# SPTLC1 Serine palmitoyltransferase 1 in Homo sapiens [O15269] (entries 1 to 281 of 844)

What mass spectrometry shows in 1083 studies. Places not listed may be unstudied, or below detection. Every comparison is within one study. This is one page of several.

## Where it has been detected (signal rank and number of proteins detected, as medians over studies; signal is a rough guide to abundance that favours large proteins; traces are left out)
• LGG275 astrocytoma cells; rank 240 of 5300 (1 study)
• OV231 cells; rank 350 of 7200 (1 study)
• PEO1 cells; rank 350 of 6300 (1 study)
• proximal tubular epithelial cells; rank 370 of 6400 (1 study)
• HBLAK cells; rank 330 of 2400 (1 study)
• NUGC-4 cells; rank 360 of 2300 (1 study)
• lung microvascular endothelial cells; rank 540 of 4600 (1 study)
• bladder cancer cell lines; rank 630 of 4900 (1 study)
• RH36 cells; rank 600 of 4300 (1 study)
• HFE145 cells; rank 450 of 2400 (1 study)
• bile duct; rank 710 of 4600 (1 study)
• astrocytes (Homo sapiens with Human immunodeficiency virus 1 with Severe acute respiratory syndrome coronavirus 2); rank 780 of 5600 (1 study)
• OV81.2 cells; rank 890 of 7200 (1 study)
• valve interstitial cells; rank 930 of 7600 (1 study)
• SU.86.86 cells; rank 950 of 7900 (1 study)
• Calu-3 cells; rank 930 of 7400 (2 studies, 520 to 1300)
• astrocytes (Homo sapiens with Severe acute respiratory syndrome coronavirus 2); rank 840 of 5600 (1 study)
• BxPC-3 cells; rank 660 of 3300 (3 studies, 660 to 1500)
• induced hepatocytes; rank 900 of 5900 (1 study)
• vertebra bone marrow; rank 860 of 5400 (1 study)
• Hs 578T cells; rank 890 of 5800 (1 study)
• CD4+ CAR-T cells; rank 840 of 5100 (1 study)
• IMR-90 cells; rank 1000 of 7500 (1 study)
• 293T cells (Homo sapiens with Severe acute respiratory syndrome coronavirus 2); rank 1100 of 7600 (1 study)
• Panc 10.05 cells; rank 900 of 5500 (1 study)
• intestinal epithelial cell monolayers; rank 900 of 5500 (1 study)
• SNU-C5 cells (Homo sapiens with Escherichia coli); rank 1200 of 9100 (1 study)
• limbal epithelial stem cells; rank 790 of 4100 (1 study)
• OVCAR-3 cells; rank 1100 of 7300 (3 studies, 390 to 2300)
• LS1034 cells; rank 1100 of 7900 (1 study)
• PSN1 cells; rank 1200 of 8900 (1 study)
• KYSE-270 cells; rank 1200 of 8300 (1 study)
• pelvis; rank 960 of 5400 (1 study)
• HGEK-16 gingival keratinocytes (Homo sapiens with Aggregatibacter aphrophilus); rank 760 of 3300 (1 study)
• SNU-C5 cells; rank 1200 of 8000 (1 study)
• MKN45 cells; rank 660 of 2400 (1 study)
• endothelial cells; rank 910 of 4300 (1 study)
• pelvis bone marrow; rank 1000 of 5500 (1 study)
• gastric cancer cell lines; rank 1200 of 7500 (1 study)
• EGI-1 cells; rank 1100 of 5800 (1 study)
• naive pluripotent stem cells; rank 920 of 4300 (1 study)
• 1321N1 cells; rank 1500 of 11000 (1 study)
• HFFF-TERT fibroblasts (Homo sapiens with Vaccinia virus); rank 1200 of 6900 (2 studies, 1100 to 1300)
• HGEK-16 gingival keratinocytes (Homo sapiens with Aggregatibacter actinomycetemcomitans); rank 830 of 3300 (1 study)
• iPSC-derived cardiac cells; rank 1200 of 6800 (1 study)
• prostate tumor orthograft (Homo sapiens with Mus musculus); rank 780 of 3000 (1 study)
• placental villi; rank 820 of 3200 (1 study)
• HSMM-C3 cells; rank 930 of 4100 (1 study)
• VM-Cub-1 cells; rank 710 of 2400 (1 study)
• placental villi (Homo sapiens with Zika virus); rank 820 of 3200 (1 study)
• SKOV3-IP1 cells; rank 1200 of 6300 (1 study)
• HPAC cells; rank 1200 of 6100 (1 study)
• fibroblasts (Homo sapiens with Human betaherpesvirus 5); rank 1200 of 6900 (1 study)
• mesangial cells; rank 1200 of 6800 (1 study)
• CD8+ CAR-T cells; rank 1200 of 6400 (1 study)
• HFFF-TERT fibroblasts; rank 1200 of 6900 (2 studies, 1200 to 1300)
• U-87 MG cells; rank 1300 of 7400 (3 studies, 230 to 1500)
• astrocytes; rank 1000 of 4800 (2 studies, 670 to 1400)
• Huh7 cells (Homo sapiens with MERS coronavirus); rank 1200 of 6900 (1 study)
• fibroblasts (Homo sapiens with Murine respirovirus); rank 1300 of 7300 (1 study)
• epidermal keratinocytes; rank 880 of 3400 (2 studies, 490 to 1300)
• enteroids; rank 1200 of 6300 (1 study)
• QBI-293 cells; rank 1300 of 7000 (1 study)
• A549 cells (Homo sapiens with Human adenovirus C serotype 5); rank 1100 of 5600 (1 study)
• endothelial colony forming cells; rank 1400 of 8300 (1 study)
• SW1463 cells; rank 1400 of 8600 (1 study)
• LS180 cells; rank 1600 of 11000 (1 study)
• HGEK-16 gingival keratinocytes (Homo sapiens with Aggregatibacter aphrophilus with Aggregatibacter actinomycetemcomitans); rank 900 of 3300 (1 study)
• HL-60 cells; rank 1200 of 5700 (3 studies, 1100 to 2100)
• HaCaT cells; rank 1200 of 5800 (5 studies, 880 to 1700)
• HPAF-II cells; rank 820 of 2700 (3 studies, 790 to 1200)
• SNU-423 cells; rank 1300 of 6600 (1 study)
• organotypic epidermis; rank 1300 of 6700 (1 study)
• NCI-H292 cells; rank 1200 of 6000 (1 study)
• MM6 cells; rank 1200 of 5900 (1 study)
• Hep3B2.1-7 cells; rank 1300 of 6600 (1 study)
• MCF7 and T47D cells; rank 1400 of 7400 (1 study)
• HGEK-16 gingival keratinocytes; rank 890 of 3100 (1 study)
• HLE-B3 cells; rank 1100 of 4600 (1 study)
• prostate cancer cells; rank 1500 of 8400 (2 studies, 1000 to 1900)
• CD4+ T cells; rank 1400 of 7700 (2 studies, 1200 to 1600)
• SNU-387 cells; rank 1300 of 6300 (2 studies, 780 to 1800)
• brain endothelial cells; rank 1500 of 8500 (1 study)
• urothelial tumor cells; rank 990 of 3700 (1 study)
• JSQ-3 cells; rank 930 of 3300 (1 study)
• A549 cells (Homo sapiens with Simian adenovirus Y25 with Severe acute respiratory syndrome coronavirus 2); rank 1300 of 6400 (1 study)
• HaCaT cells (Homo sapiens with Human alphaherpesvirus 1); rank 1200 of 5800 (1 study)
• HPNE cells; rank 1200 of 4900 (1 study)
• SW480 cells; rank 1300 of 6700 (8 studies, middle half 1200 to 1600)
• OECM-1 cells; rank 1300 of 6700 (1 study)
• LX-2 cells; rank 1400 of 7300 (2 studies, 950 to 1900)
• Ishikawa cells; rank 1200 of 5400 (2 studies, 820 to 1600)
• MDA-MB-231-LM2 cells; rank 1200 of 5600 (1 study)
• KM12C cells; rank 1400 of 6800 (1 study)
• OVCAR-8 cells; rank 1300 of 6000 (3 studies, 1100 to 1900)
• skin organoid epidermis; rank 1400 of 7100 (1 study)
• N/TERT-1 keratinocytes; rank 1400 of 6900 (1 study)
• Mono-Mac-6 cells; rank 1300 of 6000 (1 study)
• embryoid bodies; rank 1400 of 7200 (1 study)
• hepatic stellate cells; rank 1400 of 6400 (1 study)
• AsPC-1 cells; rank 1200 of 5300 (2 studies)
• neural stem cells; rank 1600 of 8400 (2 studies, 1200 to 1900)
• aortic endothelial cells; rank 1300 of 6100 (2 studies, 1000 to 1700)
• HFFF-TERT fibroblasts (Homo sapiens with human cytomegalovirus); rank 1300 of 5800 (1 study)
• induced pluripotent stem cells; rank 1500 of 7300 (18 studies, middle half 1400 to 2200)
• ML-2 cells; rank 1300 of 5800 (1 study)
• A-498 cells; rank 1300 of 5300 (2 studies, 1200 to 1300)
• Calu-3 cells (Homo sapiens with Severe acute respiratory syndrome coronavirus 2); rank 1500 of 7400 (4 studies, 830 to 1900)
• A431 cells; rank 1500 of 7900 (3 studies, 1400 to 1700)
• A549-ACE2 cells (Homo sapiens with Severe acute respiratory syndrome-related coronavirus); rank 1300 of 5700 (1 study)
• fibroblasts; rank 1300 of 5700 (6 studies, 860 to 1600)
• HFF-1 cells (Homo sapiens with Human betaherpesvirus 5); rank 1200 of 5100 (1 study)
• TT cells; rank 1600 of 8100 (1 study)
• kidney tubular epithelial cells; rank 1700 of 9200 (1 study)
• low-grade serous ovarian cancer cells; rank 1000 of 3400 (1 study)
• MIA PaCa-2 cells; rank 1400 of 6100 (9 studies, middle half 1200 to 2100)
• BLM cells; rank 1500 of 7700 (1 study)
• liver sinusoidal endothelial cells; rank 1400 of 6800 (1 study)
• Panc-1 cells; rank 1400 of 6200 (6 studies, 500 to 1900)
• T24 cells; rank 1300 of 5700 (3 studies, 1300 to 2700)
• kidney endothelial cells; rank 1600 of 8500 (1 study)
• cardiac endothelial cells; rank 1600 of 8400 (1 study)
• SCC-25 cells; rank 1000 of 3300 (1 study)
• SK-BR-3 cells; rank 1300 of 5600 (3 studies, 1200 to 2700)
• BT40 cells; rank 1200 of 4600 (1 study)
• vertebra; rank 1300 of 5700 (1 study)
• iPSC-derived cardioids; rank 1200 of 4600 (1 study)
• UT-7 cells; rank 1400 of 5900 (1 study)
• lung endothelial cells; rank 1700 of 8500 (1 study)
• HFFF2 cells; rank 1500 of 6700 (1 study)
• AML blasts; rank 1400 of 5800 (2 studies, 1100 to 1600)
• placenta barrier model; rank 1500 of 7000 (1 study)
• NCI-H1975 cells; rank 1300 of 5500 (2 studies, 1200 to 1500)
• KG-1a cells; rank 1400 of 6000 (1 study)
• MEL202 R625G-DEG cells; rank 1600 of 7900 (1 study)
• A549 cells (Homo sapiens with Severe acute respiratory syndrome coronavirus 2); rank 1400 of 6000 (2 studies, 1200 to 1600)
• gingival epithelial cells; rank 610 of 1100 (1 study)
• liver endothelial cells; rank 1700 of 8400 (1 study)
• colorectal cancer organoids; rank 1400 of 6200 (3 studies, 1200 to 1700)
• SK-MEL-147 cells; rank 1600 of 8000 (1 study)
• A549 cells (Homo sapiens with Influenza A virus); rank 1500 of 7100 (4 studies, 1200 to 3500)
• monocyte-derived mature dendritic cells (Homo sapiens with Human alphaherpesvirus 2); rank 1100 of 3900 (1 study)
• blood outgrowth endothelial cells; rank 1700 of 8300 (1 study)
• urothelial tumoroids; rank 1100 of 3800 (1 study)
• 293T cells; rank 1400 of 5400 (2 studies, 1000 to 1700)
• SCaBER cells; rank 1400 of 5400 (1 study)
• peripheral blood leukemia cells; rank 1400 of 5600 (3 studies, 1300 to 1500)
• EA.hy926 cells; rank 1700 of 7900 (2 studies, 910 to 2400)
• RKO cells; rank 1400 of 5600 (8 studies, middle half 1200 to 1500)
• brain microvascular endothelial cells; rank 1300 of 4900 (5 studies, 890 to 1600)
• HUVEC; rank 1500 of 6300 (6 studies, 1300 to 2400)
• T47D cells; rank 1300 of 4700 (6 studies, 940 to 1900)
• H1975 cells; rank 1000 of 3000 (1 study)
• BT12 cells; rank 920 of 2400 (1 study)
• pericytes; rank 1500 of 6500 (1 study)
• cultured cancer cells; rank 1700 of 8300 (1 study)
• exocrine pancreas parenchyma; rank 1500 of 5900 (1 study)
• NT2-D1 cells; rank 1300 of 4800 (1 study)
• pancreatic duct-like organoids; rank 1400 of 5200 (2 studies, 1200 to 1500)
• A549 cells (Homo sapiens with Influenza B virus); rank 1400 of 5300 (1 study)
• HEL92.1.7 cells; rank 1500 of 5800 (1 study)
• HMEC-1 cells; rank 1100 of 3300 (1 study)
• TIG-3 cells; rank 1600 of 6700 (1 study)
• KG-1 cells; rank 1500 of 6000 (1 study)
• Huh7 cells; rank 1700 of 7300 (10 studies, middle half 1400 to 2100)
• colon organoids; rank 1400 of 5400 (2 studies, 1400 to 1500)
• amniotic fluid cells; rank 1000 of 2700 (1 study)
• glioblastoma cells; rank 1600 of 6400 (5 studies, 1300 to 2400)
• iPSC-derived neuronal cells; rank 1700 of 7600 (1 study)
• synovial membrane; rank 1600 of 7000 (1 study)
• H441 cells; rank 1700 of 7600 (3 studies, 1700 to 2000)
• SW620 cells; rank 1600 of 6700 (4 studies, 1200 to 1700)
• lung adenocarcinoma cells; rank 1700 of 7100 (2 studies, 860 to 2500)
• skin tumor; rank 1600 of 6500 (1 study)
• iPSC-derived astrocytes; rank 1600 of 6800 (4 studies, 870 to 2600)
• H460 cells; rank 1400 of 4800 (2 studies)
• Kasumi-1 cells; rank 1400 of 5200 (2 studies, 1300 to 1600)
• SCC13 cells; rank 1300 of 4400 (1 study)
• trophoblast stem cells; rank 1400 of 5200 (2 studies, 1300 to 1600)
• ARPE-19 cells; rank 1600 of 6600 (2 studies, 1500 to 1700)
• keratinocytes; rank 1300 of 4100 (6 studies, 700 to 1700)
• KM12L4a cells; rank 1500 of 5600 (1 study)
• embryonic stem cells; rank 1700 of 7100 (6 studies, 1400 to 2300)
• iPSC-derived myoblasts; rank 1500 of 5700 (1 study)
• acute myeloid leukemia cells; rank 1300 of 4300 (1 study)
• HUVEC-CS cells; rank 1600 of 5900 (1 study)
• NCI-H23 cells; rank 1600 of 6100 (2 studies, 790 to 2400)
• GP2d cells; rank 1600 of 6200 (1 study)
• trophectoderm-like cells; rank 1900 of 8600 (1 study)
• low-grade serous ovarian carcinoma cell lines; rank 1500 of 5500 (1 study)
• 1BR3-hTERT cells; rank 1800 of 7400 (1 study)
• MAST109 cells; rank 1900 of 8700 (1 study)
• leukemic stem/progenitor cells; rank 1800 of 7800 (1 study)
• pluripotent stem cells; rank 1500 of 5600 (1 study)
• HT-1080 cells; rank 1400 of 4600 (4 studies, 1200 to 1400)
• A549-ACE2 cells (Homo sapiens with Severe acute respiratory syndrome coronavirus 2); rank 1600 of 5700 (3 studies, 1400 to 3000)
• A549-ACE2 cells; rank 1600 of 5700 (3 studies, 1300 to 2900)
• SW1710 cells; rank 1000 of 2500 (1 study)
• skull bone marrow; rank 1400 of 4300 (1 study)
• SW1990 cells; rank 1700 of 7000 (1 study)
• NCI-H838 cells; rank 1200 of 3100 (1 study)
• DAOY cells; rank 1600 of 5900 (2 studies, 670 to 2500)
• A549-hACE2 cells; rank 1700 of 6700 (1 study)
• HEK293A cells; rank 1400 of 4400 (1 study)
• KM12SM cells; rank 1700 of 6700 (1 study)
• SW480 and SW620 cells; rank 1300 of 3700 (1 study)
• AML cells; rank 1600 of 5800 (4 studies, 1200 to 1800)
• pancreatic cancer cells; rank 1700 of 6300 (3 studies, 1200 to 1900)
• fibroblasts (Homo sapiens with human cytomegalovirus); rank 1700 of 6600 (1 study)
• A549-hACE2 cells (Homo sapiens with Severe acute respiratory syndrome coronavirus 2); rank 1700 of 6700 (1 study)
• WM239A cells; rank 1800 of 7200 (1 study)
• A549 cells; rank 1700 of 6400 (25 studies, middle half 1400 to 2000)
• MEG-01 cells; rank 1800 of 7300 (2 studies, 1300 to 2300)
• CD34+ hematopoietic stem/progenitor cells; rank 1800 of 7000 (1 study)
• epithelial cells; rank 1100 of 2900 (1 study)
• Mast97 cells; rank 2000 of 8700 (1 study)
• OE19 cells; rank 1200 of 3200 (1 study)
• dermal fibroblasts; rank 1600 of 5300 (10 studies, middle half 1200 to 1800)
• patient-derived tumoroids; rank 1800 of 6600 (1 study)
• T2 cells; rank 1500 of 4700 (1 study)
• HMy2.C1R cells; rank 1900 of 7700 (1 study)
• tumor pericytes; rank 1600 of 5600 (1 study)
• PLB-985 cells; rank 1700 of 5900 (1 study)
• HFFF2 cells (Homo sapiens with Human betaherpesvirus 5); rank 1800 of 6800 (1 study)
• LS174T cells; rank 1700 of 6000 (1 study)
• mature monocyte-derived dendritic cells; rank 1400 of 3800 (1 study)
• HFF-1 cells (Homo sapiens with Monkeypox virus); rank 1200 of 3000 (1 study)
• skin fibroblasts; rank 1400 of 4100 (9 studies, middle half 1300 to 1600)
• HCT116 cells; rank 1600 of 5600 (30 studies, middle half 1400 to 1800)
• nasal epithelium ALI culture; rank 1400 of 4300 (1 study)
• hTERT-BJ-5ta fibroblasts; rank 1100 of 2300 (1 study)
• BJ-5ta cells; rank 1800 of 6400 (1 study)
• TEX cells; rank 1800 of 6800 (1 study)
• synovial fibroblasts; rank 1700 of 6000 (1 study)
• HSC-6 cells; rank 1300 of 3200 (1 study)
• BPH1 cells; rank 890 of 1600 (1 study)
• peripheral blood AML blasts; rank 1700 of 5500 (1 study)
• coronary artery endothelial cells; rank 1200 of 3100 (3 studies, 1100 to 1600)
• bone marrow mesenchymal stromal cells; rank 1600 of 4800 (2 studies, 1500 to 1600)
• nasal epithelium ALI culture (Homo sapiens with Severe acute respiratory syndrome coronavirus 2); rank 1500 of 4300 (1 study)
• lymphoma cell lines; rank 2100 of 9100 (1 study)
• telencephalic organoids; rank 1700 of 5900 (1 study)
• HCT-15 cells; rank 1600 of 5400 (1 study)
• LM2 cells; rank 1900 of 7400 (1 study)
• mobilized peripheral blood CD34+ cells; rank 2100 of 8300 (1 study)
• RPTEC/TERT1 cells; rank 1400 of 4000 (1 study)
• RD cells; rank 2000 of 7700 (2 studies, 1000 to 2900)
• SF188 cells; rank 1200 of 2800 (1 study)
• SCC61 cells; rank 1300 of 3300 (1 study)
• neural progenitor cells; rank 1900 of 7300 (3 studies, 1100 to 2300)
• iPSC-derived endothelial cells; rank 1900 of 6700 (1 study)
• cervical squamous cell carcinoma cells; rank 1800 of 6300 (1 study)
• SH-SY5Y cells; rank 2000 of 7500 (13 studies, middle half 1700 to 2300)
• MCF7 cells; rank 1500 of 4600 (29 studies, middle half 1200 to 1800)
• PL45 cells; rank 1100 of 2500 (1 study)
• cultured adipocytes; rank 1800 of 6000 (1 study)
• thoracic aorta; rank 1900 of 6800 (1 study)
• pancreatic stellate cells; rank 1500 of 4200 (1 study)
• Capan-2 cells; rank 1100 of 2400 (3 studies, 740 to 1200)
• BT-549 cells; rank 2000 of 7200 (2 studies, 1900 to 2000)
• MCF10A cells; rank 1800 of 6300 (7 studies, 1100 to 3700)
• intestinal organoid monolayers (Homo sapiens with microbial community); rank 1800 of 6300 (1 study)
• HFF-1 cells; rank 1600 of 4700 (4 studies, 1400 to 2500)
• gingival fibroblasts (Homo sapiens with Human alphaherpesvirus 1); rank 1700 of 5200 (1 study)
• myotubes; rank 1400 of 3700 (2 studies, 860 to 1900)
• metastatic tumor; rank 1100 of 2100 (1 study)
• SD-1 cells; rank 1700 of 5700 (1 study)
• myospheres; rank 1100 of 2500 (1 study)
• colon goblet cells; rank 1900 of 6800 (1 study)
• H1299 cells; rank 2000 of 7300 (3 studies, 1200 to 2100)
• HFFF-TERT fibroblasts (Homo sapiens with Human betaherpesvirus 5); rank 1900 of 7000 (2 studies, 1600 to 2300)
• NCI-H2030 cells; rank 1700 of 5600 (2 studies, 1500 to 2000)
• Ewing sarcoma cells; rank 2000 of 7300 (1 study)
• Huh7 cells (Homo sapiens with SARS coronavirus); rank 1900 of 6500 (1 study)
• bronchial epithelial cells (Homo sapiens with Severe acute respiratory syndrome coronavirus 2); rank 1700 of 5400 (1 study)
• aortic smooth muscle cells; rank 1700 of 5300 (1 study)
• pancreatic neuroendocrine neoplasm; rank 2000 of 7000 (1 study)
• K562 cells; rank 1800 of 6100 (21 studies, middle half 1200 to 2400)
• HEK293 cells; rank 1900 of 6500 (40 studies, middle half 1500 to 2500)
• dermal lymphatic endothelial cells; rank 1600 of 4600 (1 study)
• PC-3 cells; rank 1800 of 5800 (10 studies, middle half 1600 to 2100)